== LSM6 (LSM6 homolog, U6 small nuclear RNA and mRNA degradation associated), Chlorocebus sabaeus ==

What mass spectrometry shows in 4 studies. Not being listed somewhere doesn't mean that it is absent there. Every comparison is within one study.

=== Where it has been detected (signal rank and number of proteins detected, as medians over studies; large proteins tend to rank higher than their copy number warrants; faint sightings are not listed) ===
  COS-7 cells [#770 of 7900 (1 study)]
  Vero E6 cells [#2000 of 5100 (2 studies)]
  Vero E6 cells (Chlorocebus sabaeus with Severe acute respiratory syndrome coronavirus 2) [#2000 of 4400 (3 studies, 1400 to 2800)]